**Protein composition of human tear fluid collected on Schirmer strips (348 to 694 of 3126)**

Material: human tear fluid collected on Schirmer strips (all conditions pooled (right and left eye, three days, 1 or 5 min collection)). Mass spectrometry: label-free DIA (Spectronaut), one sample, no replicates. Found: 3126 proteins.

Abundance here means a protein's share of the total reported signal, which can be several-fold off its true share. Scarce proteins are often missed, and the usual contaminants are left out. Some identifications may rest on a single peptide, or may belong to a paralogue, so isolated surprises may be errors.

| rank | gene | description | abundance (ppm) |
| --- | --- | --- | --- |
| 348 | ATP6V1A | V-type proton ATPase catalytic subunit A | 220 |
| 349 | PPIB | Peptidyl-prolyl cis-trans isomerase B | 220 |
| 350 | CTTN | Src substrate cortactin | 220 |
| 351 | RHOC | Rho-related GTP-binding protein RhoC | 220 |
| 352 | UBE2L3 | Ubiquitin-conjugating enzyme E2 L3 | 220 |
| 353 | TPT1 | Translationally-controlled tumor protein | 220 |
| 354 | STK26 | Serine/threonine-protein kinase 26 | 220 |
| 355 | UFM1 | Ubiquitin-fold modifier 1 | 210 |
| 356 | CST5 | Cystatin-D | 210 |
| 357 | PGM1 | Phosphoglucomutase-1 | 210 |
| 358 | GSS | Glutathione synthetase | 210 |
| 359 | PSMA2 | Proteasome subunit alpha type-2 | 210 |
| 360 | PSMC3 | 26S proteasome regulatory subunit 6A | 210 |
| 361 | GMPR2 | GMP reductase 2 | 210 |
| 362 | CERT1 | Ceramide transfer protein | 210 |
| 363 | RAD23B | UV excision repair protein RAD23 homolog B | 210 |
| 364 | CST2 | Cystatin-SA | 210 |
| 365 | ARPC3 | Actin-related protein 2/3 complex subunit 3 | 210 |
| 366 | RUVBL2 | RuvB-like 2 | 200 |
| 367 | IGKV2-28/IGKV2D-28 | Immunoglobulin kappa variable 2-28 | 200 |
| 368 | TLN1 | Talin-1 | 200 |
| 369 | HDAC2 | Histone deacetylase 2 | 200 |
| 370 | VTN | Vitronectin | 200 |
| 371 | NUTF2 | Nuclear transport factor 2 | 200 |
| 372 | CCT7 | T-complex protein 1 subunit eta | 200 |
| 373 | CTNNB1 | Catenin beta-1 | 200 |
| 374 | RANBP1 | Ran-specific GTPase-activating protein | 200 |
| 375 | TRIM29 | Tripartite motif-containing protein 29 | 200 |
| 376 | DEK | Protein DEK | 200 |
| 377 | CAPZA2 | F-actin-capping protein subunit alpha-2 | 200 |
| 378 | CUTA | Protein CutA | 200 |
| 379 | BCAS1 | Breast carcinoma-amplified sequence 1 | 200 |
| 380 | SEMA3G | Semaphorin-3G | 200 |
| 381 | RPS16 | Small ribosomal subunit protein uS9 | 190 |
| 382 | ACO1 | Cytoplasmic aconitate hydratase | 190 |
| 383 | AK1 | Adenylate kinase isoenzyme 1 | 190 |
| 384 | PSMB8 | Proteasome subunit beta type-8 | 190 |
| 385 | GALM | Galactose mutarotase | 190 |
| 386 | GFPT1 | Glutamine--fructose-6-phosphate aminotransferase [isomerizing] 1 | 190 |
| 387 | PHPT1 | 14 kDa phosphohistidine phosphatase | 190 |
| 388 | ACP1 | Low molecular weight phosphotyrosine protein phosphatase | 190 |
| 389 | CRYZ | Quinone oxidoreductase | 190 |
| 390 | PSMA6 | Proteasome subunit alpha type-6 | 190 |
| 391 | GRPEL1 | GrpE protein homolog 1, mitochondrial | 190 |
| 392 | RPLP0 | Large ribosomal subunit protein uL10 | 190 |
| 393 | IGKV3-20 | Immunoglobulin kappa variable 3-20 | 190 |
| 394 | RPS7 | Small ribosomal subunit protein eS7 | 190 |
| 395 | BDH2 | Dehydrogenase/reductase SDR family member 6 | 180 |
| 396 | ELOB | Elongin-B | 180 |
| 397 | SNX2 | Sorting nexin-2 | 180 |
| 398 | DPP3 | Dipeptidyl peptidase 3 | 180 |
| 399 | IGHV5-51 | Immunoglobulin heavy variable 5-51 | 180 |
| 400 | GNPDA1 | Glucosamine-6-phosphate deaminase 1 | 180 |
| 401 | SLPI | Antileukoproteinase | 180 |
| 402 | TRIM16 | Tripartite motif-containing protein 16 | 180 |
| 403 | PSMA1 | Proteasome subunit alpha type-1 | 180 |
| 404 | PDXK | Pyridoxal kinase | 180 |
| 405 | ITPA | Inosine triphosphate pyrophosphatase | 180 |
| 406 | SLC34A2 | Sodium-dependent phosphate transport protein 2B | 180 |
| 407 | IGHV3-72 | Immunoglobulin heavy variable 3-72 | 170 |
| 408 | TAX1BP3 | Tax1-binding protein 3 | 170 |
| 409 | PAFAH1B1 | Platelet-activating factor acetylhydrolase IB subunit beta | 170 |
| 410 | RTCB | RNA-splicing ligase RtcB homolog | 170 |
| 411 | RPS3 | Small ribosomal subunit protein uS3 | 170 |
| 412 | CALU | Calumenin | 170 |
| 413 | LGALS3BP | Galectin-3-binding protein | 170 |
| 414 | ARPC2 | Actin-related protein 2/3 complex subunit 2 | 170 |
| 415 | STK39 | STE20/SPS1-related proline-alanine-rich protein kinase | 170 |
| 416 | COPG2 | Coatomer subunit gamma-2 | 170 |
| 417 | SH3BGRL | Adapter SH3BGRL | 170 |
| 418 | RPL7 | Large ribosomal subunit protein uL30 | 170 |
| 419 | IGLV1-47 | Immunoglobulin lambda variable 1-47 | 170 |
| 420 | HPRT1 | Hypoxanthine-guanine phosphoribosyltransferase | 170 |
| 421 | RBP1 | Retinol-binding protein 1 | 170 |
| 422 | CHMP4B | Charged multivesicular body protein 4b | 170 |
| 423 | RPS18 | Small ribosomal subunit protein uS13 | 170 |
| 424 | BOLA2 | BolA-like protein 2 | 170 |
| 425 | KIF5B | Kinesin-1 heavy chain | 170 |
| 426 | DNAJC3 | DnaJ homolog subfamily C member 3 | 170 |
| 427 | KRT7 | Keratin, type II cytoskeletal 7 | 160 |
| 428 | C11orf54 | Ester hydrolase C11orf54 | 160 |
| 429 | PSMB1 | Proteasome subunit beta type-1 | 160 |
| 430 | MUC5AC | Mucin-5AC | 160 |
| 431 | DDX19B | ATP-dependent RNA helicase DDX19B | 160 |
| 432 | LSP1 | Lymphocyte-specific protein 1 | 160 |
| 433 | DDT | D-dopachrome decarboxylase | 160 |
| 434 | AFM | Afamin | 160 |
| 435 | TPM4 | Tropomyosin alpha-4 chain | 160 |
| 436 | CRIP2 | Cysteine-rich protein 2 | 160 |
| 437 | KIF21A | Kinesin-like protein KIF21A | 160 |
| 438 | AHNAK | Neuroblast differentiation-associated protein AHNAK | 160 |
| 439 | SLK | STE20-like serine/threonine-protein kinase | 160 |
| 440 | FKBP4 | Peptidyl-prolyl cis-trans isomerase FKBP4 | 160 |
| 441 | PGM2 | Phosphopentomutase | 160 |
| 442 | PPP1CC | Serine/threonine-protein phosphatase PP1-gamma catalytic subunit | 160 |
| 443 | RPLP1 | Large ribosomal subunit protein P1 | 160 |
| 444 | UFC1 | Ubiquitin-fold modifier-conjugating enzyme 1 | 160 |
| 445 | APRT | Adenine phosphoribosyltransferase | 160 |
| 446 | ABCE1 | ATP-binding cassette sub-family E member 1 | 160 |
| 447 | ATOX1 | Copper transport protein ATOX1 | 150 |
| 448 | S100A16 | Protein S100-A16 | 150 |
| 449 | ITIH2 | Inter-alpha-trypsin inhibitor heavy chain H2 | 150 |
| 450 | SARG | Specifically androgen-regulated gene protein | 150 |
| 451 | NSF | Vesicle-fusing ATPase | 150 |
| 452 | DPYD | Dihydropyrimidine dehydrogenase [NADP(+)] | 150 |
| 453 | TMOD3 | Tropomodulin-3 | 150 |
| 454 | CPNE3 | Copine-3 | 150 |
| 455 | F2 | Prothrombin | 150 |
| 456 | MTHFD1 | C-1-tetrahydrofolate synthase, cytoplasmic | 150 |
| 457 | RPL13A | Large ribosomal subunit protein uL13 | 150 |
| 458 | EFHD2 | EF-hand domain-containing protein D2 | 150 |
| 459 | NANS | N-acetylneuraminate-9-phosphate synthase | 150 |
| 460 | EEF1G | Elongation factor 1-gamma | 150 |
| 461 | RPS11 | Small ribosomal subunit protein uS17 | 150 |
| 462 | TBCE | Tubulin-specific chaperone E | 150 |
| 463 | IL18 | Interleukin-18 | 150 |
| 464 | GYG1 | Glycogenin-1 | 150 |
| 465 | DMBT1 | Scavenger receptor cysteine-rich domain-containing protein DMBT1 | 150 |
| 466 | CCDC6 | Coiled-coil domain-containing protein 6 | 140 |
| 467 | UGDH | UDP-glucose 6-dehydrogenase | 140 |
| 468 | ACTR3 | Actin-related protein 3 | 140 |
| 469 | NUCB1 | Nucleobindin-1 | 140 |
| 470 | IGHV2-70D | Immunoglobulin heavy variable 2-70D | 140 |
| 471 | NAXE | NAD(P)H-hydrate epimerase | 140 |
| 472 | ETF1 | Eukaryotic peptide chain release factor subunit 1 | 140 |
| 473 | OTUB1 | Ubiquitin thioesterase OTUB1 | 140 |
| 474 | KYNU | Kynureninase | 140 |
| 475 | CTSB | Cathepsin B | 140 |
| 476 | NNT | NAD(P) transhydrogenase, mitochondrial | 140 |
| 477 | PLTP | Phospholipid transfer protein | 140 |
| 478 | RPL9 | Large ribosomal subunit protein uL6 | 140 |
| 479 | SERPINB6 | Serpin B6 | 140 |
| 480 | ABRACL | Costars family protein ABRACL | 140 |
| 481 | HSP90B1 | Endoplasmin | 140 |
| 482 | ARFIP1 | Arfaptin-1 | 140 |
| 483 | PON1 | Serum paraoxonase/arylesterase 1 | 140 |
| 484 | SHMT1 | Serine hydroxymethyltransferase, cytosolic | 140 |
| 485 | NQO1 | NAD(P)H dehydrogenase [quinone] 1 | 140 |
| 486 | AKR7A2 | Aflatoxin B1 aldehyde reductase member 2 | 140 |
| 487 | G6PD | Glucose-6-phosphate 1-dehydrogenase | 140 |
| 488 | PLS1 | Plastin-1 | 140 |
| 489 | PSMA3 | Proteasome subunit alpha type-3 | 140 |
| 490 | PTPA | Serine/threonine-protein phosphatase 2A activator | 140 |
| 491 | VPS4B | Vacuolar protein sorting-associated protein 4B | 140 |
| 492 | PPP2R2A | Serine/threonine-protein phosphatase 2A 55 kDa regulatory subunit B alpha isoform | 140 |
| 493 | PPP2R1A | Serine/threonine-protein phosphatase 2A 65 kDa regulatory subunit A alpha isoform | 140 |
| 494 | CTPS1 | CTP synthase 1 | 140 |
| 495 | SARS1 | Serine--tRNA ligase, cytoplasmic | 140 |
| 496 | HSPA5 | Endoplasmic reticulum chaperone BiP | 140 |
| 497 | ENOPH1 | Enolase-phosphatase E1 | 140 |
| 498 | NEDD8 | Ubiquitin-like protein NEDD8 | 140 |
| 499 | NUDCD2 | NudC domain-containing protein 2 | 140 |
| 500 | PAK2 | Serine/threonine-protein kinase PAK 2 | 140 |
| 501 | SEPTIN7 | Septin-7 | 140 |
| 502 | RPL18 | Large ribosomal subunit protein eL18 | 140 |
| 503 | MSLN | Mesothelin | 140 |
| 504 | VTA1 | Vacuolar protein sorting-associated protein VTA1 homolog | 130 |
| 505 | PFKL | ATP-dependent 6-phosphofructokinase, liver type | 130 |
| 506 | EEF1D | Elongation factor 1-delta | 130 |
| 507 | IGLV1-51 | Immunoglobulin lambda variable 1-51 | 130 |
| 508 | ITIH1 | Inter-alpha-trypsin inhibitor heavy chain H1 | 130 |
| 509 | MAP3K2 | Mitogen-activated protein kinase kinase kinase 2 | 130 |
| 510 | FLNB | Filamin-B | 130 |
| 511 | UBE2V1 | Ubiquitin-conjugating enzyme E2 variant 1 | 130 |
| 512 | ACTR1A | Alpha-centractin | 130 |
| 513 | PPCS | Phosphopantothenate--cysteine ligase | 130 |
| 514 | RPS8 | Small ribosomal subunit protein eS8 | 130 |
| 515 | STRAP | Serine-threonine kinase receptor-associated protein | 130 |
| 516 | ZG16B | Pancreatic adenocarcinoma up-regulated factor | 130 |
| 517 | ECHDC1 | Ethylmalonyl-CoA decarboxylase | 130 |
| 518 | PBDC1 | Protein PBDC1 | 130 |
| 519 | CTSG | Cathepsin G | 130 |
| 520 | PREP | Prolyl endopeptidase | 130 |
| 521 | RPS14 | Small ribosomal subunit protein uS11 | 130 |
| 522 | PEA15 | Astrocytic phosphoprotein PEA-15 | 130 |
| 523 | SCRN1 | Secernin-1 | 120 |
| 524 | CASP1 | Caspase-1 | 120 |
| 525 | TXNRD1 | Thioredoxin reductase 1, cytoplasmic | 120 |
| 526 | PRKCSH | Glucosidase 2 subunit beta | 120 |
| 527 | TPPP3 | Tubulin polymerization-promoting protein family member 3 | 120 |
| 528 | RPS12 | Small ribosomal subunit protein eS12 | 120 |
| 529 | APOC2 | Apolipoprotein C-II | 120 |
| 530 | RPS3A | Small ribosomal subunit protein eS1 | 120 |
| 531 | CCT8 | T-complex protein 1 subunit theta | 120 |
| 532 | GLRX3 | Glutaredoxin-3 | 120 |
| 533 | PTGES3 | Prostaglandin E synthase 3 | 120 |
| 534 | PPL | Periplakin | 120 |
| 535 | NAPA | Alpha-soluble NSF attachment protein | 120 |
| 536 | HMGB1 | High mobility group protein B1 | 120 |
| 537 | BZW1 | eIF5-mimic protein 2 | 120 |
| 538 | PPIC | Peptidyl-prolyl cis-trans isomerase C | 120 |
| 539 | UBE2N | Ubiquitin-conjugating enzyme E2 N | 120 |
| 540 | CRABP2 | Cellular retinoic acid-binding protein 2 | 120 |
| 541 | HSPA4 | Heat shock 70 kDa protein 4 | 120 |
| 542 | NPEPPS | Puromycin-sensitive aminopeptidase | 120 |
| 543 | SEPTIN9 | Septin-9 | 120 |
| 544 | ACAT2 | Acetyl-CoA acetyltransferase, cytosolic | 120 |
| 545 | NIBAN2 | Protein Niban 2 | 120 |
| 546 | CSRP1 | Cysteine and glycine-rich protein 1 | 120 |
| 547 | CFI | Complement factor I | 120 |
| 548 | RAB11B | Ras-related protein Rab-11B | 120 |
| 549 | METAP2 | Methionine aminopeptidase 2 | 120 |
| 550 | DDX1 | ATP-dependent RNA helicase DDX1 | 120 |
| 551 | IMUP | Immortalization up-regulated protein | 120 |
| 552 | CXCL17 | C-X-C motif chemokine 17 | 120 |
| 553 | SULT1A3/SULT1A4 | Sulfotransferase 1A3 | 120 |
| 554 | S100A2 | Protein S100-A2 | 120 |
| 555 | DCTN2 | Dynactin subunit 2 | 120 |
| 556 | BROX | BRO1 domain-containing protein BROX | 110 |
| 557 | RPL31 | Large ribosomal subunit protein eL31 | 110 |
| 558 | DYNC1I2 | Cytoplasmic dynein 1 intermediate chain 2 | 110 |
| 559 | CCT5 | T-complex protein 1 subunit epsilon | 110 |
| 560 | ALDOC | Fructose-bisphosphate aldolase C | 110 |
| 561 | LMNA | Prelamin-A/C | 110 |
| 562 | PSMD11 | 26S proteasome non-ATPase regulatory subunit 11 | 110 |
| 563 | ALDH7A1 | Alpha-aminoadipic semialdehyde dehydrogenase | 110 |
| 564 | CST3 | Cystatin-C | 110 |
| 565 | RPL6 | Large ribosomal subunit protein eL6 | 110 |
| 566 | IGHV3-74 | Immunoglobulin heavy variable 3-74 | 110 |
| 567 | GSTZ1 | Maleylacetoacetate isomerase | 110 |
| 568 | PSMC2 | 26S proteasome regulatory subunit 7 | 110 |
| 569 | LTBP4 | Latent-transforming growth factor beta-binding protein 4 | 110 |
| 570 | IGLV2-11 | Immunoglobulin lambda variable 2-11 | 110 |
| 571 | MPST | 3-mercaptopyruvate sulfurtransferase | 110 |
| 572 | TUBA4A | Tubulin alpha-4A chain | 110 |
| 573 | PAFAH1B2 | Platelet-activating factor acetylhydrolase IB subunit alpha2 | 110 |
| 574 | CTPS2 | CTP synthase 2 | 110 |
| 575 | RPS2 | Small ribosomal subunit protein uS5 | 110 |
| 576 | AHSA1 | Activator of 90 kDa heat shock protein ATPase homolog 1 | 110 |
| 577 | SHTN1 | Shootin-1 | 110 |
| 578 | PSMB2 | Proteasome subunit beta type-2 | 110 |
| 579 | CNP | 2',3'-cyclic-nucleotide 3'-phosphodiesterase | 110 |
| 580 | RPL12 | Large ribosomal subunit protein uL11 | 110 |
| 581 | SERPINA7 | Thyroxine-binding globulin | 110 |
| 582 | GMPPB | Mannose-1-phosphate guanylyltransferase catalytic subunit beta | 110 |
| 583 | RPSA | Small ribosomal subunit protein uS2 | 110 |
| 584 | HARS1 | Histidine--tRNA ligase, cytoplasmic | 110 |
| 585 | HSP90AB4P | Putative heat shock protein HSP 90-beta 4 | 110 |
| 586 | CPPED1 | Serine/threonine-protein phosphatase CPPED1 | 110 |
| 587 | PTER | N-acetyltaurine hydrolase | 110 |
| 588 | USP5 | Ubiquitin carboxyl-terminal hydrolase 5 | 110 |
| 589 | PSMD9 | 26S proteasome non-ATPase regulatory subunit 9 | 110 |
| 590 | IGLV7-43 | Immunoglobulin lambda variable 7-43 | 110 |
| 591 | TFG | Protein TFG | 110 |
| 592 | PRPS2 | Ribose-phosphate pyrophosphokinase 2 | 110 |
| 593 | RPL5 | Large ribosomal subunit protein uL18 | 110 |
| 594 | KRT19 | Keratin, type I cytoskeletal 19 | 100 |
| 595 | PNPO | Pyridoxine-5'-phosphate oxidase | 100 |
| 596 | RPL22 | Large ribosomal subunit protein eL22 | 100 |
| 597 | SDCBP | Syntenin-1 | 100 |
| 598 | TXNDC5 | Thioredoxin domain-containing protein 5 | 100 |
| 599 | RPL7A | Large ribosomal subunit protein eL8 | 100 |
| 600 | MAOA | Amine oxidase [flavin-containing] A | 100 |
| 601 | LASP1 | LIM and SH3 domain protein 1 | 100 |
| 602 | STK24 | Serine/threonine-protein kinase 24 | 100 |
| 603 | UAP1 | UDP-N-acetylhexosamine pyrophosphorylase | 100 |
| 604 | ACY1 | Aminoacylase-1 | 100 |
| 605 | RBBP9 | Serine hydrolase RBBP9 | 100 |
| 606 | PSMC5 | 26S proteasome regulatory subunit 8 | 100 |
| 607 | ATP6V1B2 | V-type proton ATPase subunit B, brain isoform | 100 |
| 608 | CDC37 | Hsp90 co-chaperone Cdc37 | 100 |
| 609 | IVL | Involucrin | 100 |
| 610 | WARS1 | Tryptophan--tRNA ligase, cytoplasmic | 100 |
| 611 | PAICS | Bifunctional phosphoribosylaminoimidazole carboxylase/phosphoribosylaminoimidazole succinocarboxamide synthetase | 100 |
| 612 | GOLGA4 | Golgin subfamily A member 4 | 100 |
| 613 | RPS6KA3 | Ribosomal protein S6 kinase alpha-3 | 100 |
| 614 | SNX6 | Sorting nexin-6 | 100 |
| 615 | GMPPA | Mannose-1-phosphate guanylyltransferase regulatory subunit alpha | 100 |
| 616 | RPS9 | Small ribosomal subunit protein uS4 | 100 |
| 617 | MX1 | Interferon-induced GTP-binding protein Mx1 | 100 |
| 618 | RPS19 | Small ribosomal subunit protein eS19 | 100 |
| 619 | SSH3 | Protein phosphatase Slingshot homolog 3 | 99 |
| 620 | MYO6 | Unconventional myosin-VI | 98 |
| 621 | PDLIM5 | PDZ and LIM domain protein 5 | 98 |
| 622 | MYH9 | Myosin-9 | 97 |
| 623 | USP14 | Ubiquitin carboxyl-terminal hydrolase 14 | 97 |
| 624 | ATP5F1B | ATP synthase F(1) complex subunit beta, mitochondrial | 97 |
| 625 | SEPTIN2 | Septin-2 | 97 |
| 626 | HEBP1 | Heme-binding protein 1 | 97 |
| 627 | APEH | Acylamino-acid-releasing enzyme | 96 |
| 628 | ISOC1 | Isochorismatase domain-containing protein 1 | 96 |
| 629 | PFDN2 | Prefoldin subunit 2 | 96 |
| 630 | KLKB1 | Plasma kallikrein | 96 |
| 631 | RPS6 | Small ribosomal subunit protein eS6 | 96 |
| 632 | NAE1 | NEDD8-activating enzyme E1 regulatory subunit | 96 |
| 633 | GART | Trifunctional purine biosynthetic protein adenosine-3 | 96 |
| 634 | TUBB3 | Tubulin beta-3 chain | 95 |
| 635 | OXSR1 | Serine/threonine-protein kinase OSR1 | 95 |
| 636 | PFN2 | Profilin-2 | 95 |
| 637 | RPL28 | Large ribosomal subunit protein eL28 | 95 |
| 638 | NQO2 | Ribosyldihydronicotinamide dehydrogenase [quinone] | 94 |
| 639 | NUDT5 | ADP-sugar pyrophosphatase | 94 |
| 640 | IGLV3-21 | Immunoglobulin lambda variable 3-21 | 94 |
| 641 | PPFIA1 | Liprin-alpha-1 | 94 |
| 642 | PABPC1 | Polyadenylate-binding protein 1 | 93 |
| 643 | CHMP3 | Charged multivesicular body protein 3 | 93 |
| 644 | PRKCA | Protein kinase C alpha type | 93 |
| 645 | H1-2 | Histone H1.2 | 93 |
| 646 | RPL27A | Large ribosomal subunit protein uL15 | 93 |
| 647 | RAC1 | Ras-related C3 botulinum toxin substrate 1 | 93 |
| 648 | RNPEP | Aminopeptidase B | 93 |
| 649 | RPS28 | Small ribosomal subunit protein eS28 | 93 |
| 650 | A2ML1 | Alpha-2-macroglobulin-like protein 1 | 92 |
| 651 | EPS8L2 | Epidermal growth factor receptor kinase substrate 8-like protein 2 | 91 |
| 652 | MUC16 | Mucin-16 | 91 |
| 653 | CORO1B | Coronin-1B | 91 |
| 654 | STARD10 | START domain-containing protein 10 | 91 |
| 655 | NHLRC2 | NHL repeat-containing protein 2 | 91 |
| 656 | ALDH2 | Aldehyde dehydrogenase, mitochondrial | 91 |
| 657 | LUM | Lumican | 91 |
| 658 | PEPD | Xaa-Pro dipeptidase | 91 |
| 659 | DAPK1 | Death-associated protein kinase 1 | 91 |
| 660 | PSMC1 | 26S proteasome regulatory subunit 4 | 90 |
| 661 | NCCRP1 | F-box only protein 50 | 90 |
| 662 | COX7A2 | Cytochrome c oxidase subunit 7A2, mitochondrial | 90 |
| 663 | TBC1D1 | TBC1 domain family member 1 | 90 |
| 664 | SNX5 | Sorting nexin-5 | 90 |
| 665 | H1-4 | Histone H1.4 | 90 |
| 666 | DDAH1 | N(G),N(G)-dimethylarginine dimethylaminohydrolase 1 | 90 |
| 667 | SUMF2 | Inactive C-alpha-formylglycine-generating enzyme 2 | 89 |
| 668 | CLEC3B | Tetranectin | 89 |
| 669 | PTGR2 | Prostaglandin reductase 2 | 89 |
| 670 | HOOK1 | Protein Hook homolog 1 | 89 |
| 671 | PSMB4 | Proteasome subunit beta type-4 | 89 |
| 672 | MAPRE1 | Microtubule-associated protein RP/EB family member 1 | 89 |
| 673 | RAP1A | Ras-related protein Rap-1A | 89 |
| 674 | MYDGF | Myeloid-derived growth factor | 88 |
| 675 | TES | Testin | 88 |
| 676 | RPS25 | Small ribosomal subunit protein eS25 | 88 |
| 677 | PPIL3 | Peptidyl-prolyl cis-trans isomerase-like 3 | 88 |
| 678 | CLIC6 | Chloride intracellular channel protein 6 | 87 |
| 679 | PYGB | Glycogen phosphorylase, brain form | 87 |
| 680 | QDPR | Dihydropteridine reductase | 87 |
| 681 | NPEPL1 | Probable aminopeptidase NPEPL1 | 86 |
| 682 | HIP1R | Huntingtin-interacting protein 1-related protein | 86 |
| 683 | CNN2 | Calponin-2 | 86 |
| 684 | DIAPH1 | Protein diaphanous homolog 1 | 86 |
| 685 | SOD2 | Superoxide dismutase [Mn], mitochondrial | 86 |
| 686 | SCEL | Sciellin | 86 |
| 687 | BABAM2 | BRISC and BRCA1-A complex member 2 | 86 |
| 688 | SPINT1 | Kunitz-type protease inhibitor 1 | 86 |
| 689 | LYPLA2 | Acyl-protein thioesterase 2 | 85 |
| 690 | DYNC1LI2 | Cytoplasmic dynein 1 light intermediate chain 2 | 84 |
| 691 | FBXO2 | F-box only protein 2 | 83 |
| 692 | CTSC | Dipeptidyl peptidase 1 | 83 |
| 693 | PHYHD1 | Phytanoyl-CoA dioxygenase domain-containing protein 1 | 83 |
| 694 | NBEAL1 | Neurobeachin-like protein 1 | 83 |